SCO0385 Membrane protein, Streptomyces coelicolor

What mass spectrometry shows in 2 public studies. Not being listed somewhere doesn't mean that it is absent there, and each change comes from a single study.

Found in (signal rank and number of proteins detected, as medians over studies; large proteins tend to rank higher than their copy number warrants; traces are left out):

- cultured cells: #990 of 2000 (2 studies, 690 to 1300)

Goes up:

- Streptomyces coelicolor colonies grown on SFM agar | strain 2H1A vs wild type | 2x (n=3)

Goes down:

- Streptomyces coelicolor colonies grown on SFM agar | strain 2H1I vs wild type | 1.8x (n=3)